1-acyl-sn-glycerol-3-phosphate acyltransferase delta (Agpat4), Rattus norvegicus

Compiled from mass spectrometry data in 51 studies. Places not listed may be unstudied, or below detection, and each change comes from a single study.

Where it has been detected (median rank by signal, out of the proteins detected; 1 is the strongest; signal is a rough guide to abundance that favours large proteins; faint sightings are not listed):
- INS-1 832/13 cells; rank 340 of 3200 (1 study)
- Sertoli cells; rank 750 of 4400 (1 study)
- trigeminal ganglion; rank 970 of 4800 (1 study)
- glomerulus; rank 1200 of 6200 (1 study)
- spinal cord; rank 1300 of 5500 (4 studies, 720 to 4000)
- biotube graft; rank 700 of 1600 (1 study)
- right atrium; rank 1400 of 5700 (1 study)
- lateral septum; rank 1100 of 3800 (1 study)
- left atrium; rank 1400 of 5600 (1 study)
- kidney tubules; rank 1500 of 5900 (1 study)
- oligodendrocyte precursor cells; rank 1200 of 3400 (1 study)
- cerebellar white matter; rank 1500 of 4900 (1 study)
- INS-1E cells; rank 1700 of 6300 (2 studies, 1600 to 1900)
- hippocampus; rank 1700 of 5200 (6 studies, 1400 to 2300)
- primitive heart tube; rank 2000 of 7100 (1 study)
- cerebral cortex; rank 1600 of 3900 (1 study)
- heart primordium; rank 2400 of 7200 (1 study)
- cortical neurons; rank 1900 of 4700 (1 study)
- testis; rank 1600 of 2900 (3 studies, 1500 to 3100)
- brain; rank 1700 of 3200 (7 studies, 1300 to 2400)
- neurointermediate lobe of pituitary; rank 2600 of 7400 (2 studies, 2400 to 2700)
- neocortex; rank 1700 of 3300 (1 study)
- medial prefrontal cortex; rank 2100 of 4500 (1 study)
- atrial cardiomyocytes; rank 2200 of 4400 (1 study)
- frontal cortex; rank 2600 of 5800 (2 studies, 2300 to 2900)
- NR8383 cells; rank 2800 of 6000 (1 study)
- bone marrow mesenchymal stromal cells; rank 3200 of 7300 (1 study)
- INS-1 cells; rank 2700 of 5000 (1 study)
- cardiomyocytes; rank 2900 of 5500 (1 study)
- spermatocytes; rank 2600 of 4300 (1 study)
- cerebellum molecular layer; rank 2900 of 5100 (1 study)
- spermatids; rank 2600 of 4200 (1 study)
- nucleus accumbens; rank 3100 of 5900 (2 studies, 2600 to 3700)
- medial amygdala; rank 2900 of 4500 (1 study)
- right ventricle; rank 3400 of 5300 (1 study)
- heart; rank 3800 of 6500 (2 studies, 3600 to 4100)

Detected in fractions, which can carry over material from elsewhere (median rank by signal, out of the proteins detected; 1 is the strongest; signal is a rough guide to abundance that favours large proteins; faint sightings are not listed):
- INS-1E cells, membranes; rank 730 of 9300 (1 study)
- L6 myoblasts, membranes; rank 910 of 6200 (1 study)
- brain, synaptic vesicles; rank 790 of 3200 (1 study)
- cultured neurons, membranes; rank 700 of 2300 (1 study)
- hippocampus, synaptoneurosomes; rank 940 of 3800 (1 study)
- frontal cortex, synaptosomes; rank 2000 of 6700 (1 study)

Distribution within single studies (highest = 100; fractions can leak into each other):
- left atrium 100, right atrium 74, right ventricle 12, left ventricle 7
- fractions of INS-1E cells: membranes 100, whole 35, nucleus 12

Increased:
- angiotumoroids of primary rat breast tumor cells co-cultured with adipose-derived microvascular fragments in low-attachment culture vs spheroids of primary rat breast tumor cells grown in low-attachment culture | angiotumoroid (tumor cells plus microvascular fragments) vs tumor cell spheroid | 3.7× (n=4)
- primary oligodendrocyte precursor cells from neonatal rat cortex, differentiated in culture | 6 days of differentiation vs undifferentiated | 2× (n=2)

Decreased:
- membrane-enriched fraction of rat L6 myoblast cell line differentiated into myotubes | 3 days of differentiation vs undifferentiated myoblasts | 1.6× (n=3)
- membrane-enriched fraction of rat L6 myoblast cell line differentiated into myotubes | 7-day myotubes vs undifferentiated myoblasts | 2.1× (n=3)

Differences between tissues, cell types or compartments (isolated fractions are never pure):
- Rattus norvegicus | brain vs liver | quantified only in brain (n=3)
- Rattus norvegicus INS-1E cells | membrane fraction vs total lysate | 2.4× higher (n=3)
- Rattus norvegicus INS-1E cells | nucleus vs total lysate | 3× lower (n=3)
- heart tissue of rats | left atrium vs left ventricle | 12× higher (n=3)
- Rattus norvegicus | liver vs brain | quantified only in brain (n=8, technical repeats)
- heart tissue of rats | right atrium vs right ventricle | 6.4× higher (n=3)
- Rattus norvegicus | testis vs liver, both fresh frozen | quantified only in testis frozen (n=4)